# At4g12590 ER membrane protein complex subunit 3, Arabidopsis thaliana

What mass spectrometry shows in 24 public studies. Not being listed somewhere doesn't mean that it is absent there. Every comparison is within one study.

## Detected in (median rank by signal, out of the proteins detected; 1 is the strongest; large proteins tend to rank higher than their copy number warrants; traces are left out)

  seed: no. 890 of 7800 (1 study)
  leaf epidermis: no. 1700 of 3700 (1 study)
  seedling: no. 2100 of 4000 (7 studies, 1300 to 3500)
  leaf epidermis (Arabidopsis thaliana with Fusarium graminearum): no. 2100 of 3600 (1 study)
  root: no. 3100 of 7100 (4 studies, 1200 to 4200)
  shoot: no. 2900 of 6000 (3 studies, 2100 to 3300)
  whole plant: no. 2800 of 4600 (5 studies, 2100 to 3600)
  mature pollen: no. 2600 of 3700 (1 study)
  cell suspension culture: no. 3200 of 4800 (1 study)

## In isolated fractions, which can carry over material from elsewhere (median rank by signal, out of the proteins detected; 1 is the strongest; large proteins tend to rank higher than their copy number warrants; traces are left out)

  inflorescence, nuclei-enriched extract: no. 840 of 3200 (1 study)
  seed, polysomes: no. 1400 of 5300 (1 study)
  root, plasma membrane: no. 1300 of 4800 (1 study)
  seed, monosomes: no. 1600 of 6300 (1 study)

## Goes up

  Arabidopsis thaliana Col-0 plants | nitrogen starvation vs control with nitrogen | 2.3x (n=4)

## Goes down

  rosettes of Arabidopsis thaliana Col-0 plants grown in 12 h light/12 h dark | 90 min twilight vs 0 min twilight in wild type | 1.5x (n=4)
  whole seedlings of Arabidopsis thaliana Col-0 grown 3 days in the dark | 24 h white light vs 0 h (etiolated) | 1.6x (n=3)
  whole seedlings of Arabidopsis thaliana Col-0 grown 3 days in the dark | 72 h white light vs 0 h (etiolated) | 2.1x (n=3)
  whole seedlings of Arabidopsis thaliana Col-0 grown 3 days in the dark | 96 h white light vs 0 h (etiolated) | 2.2x (n=3)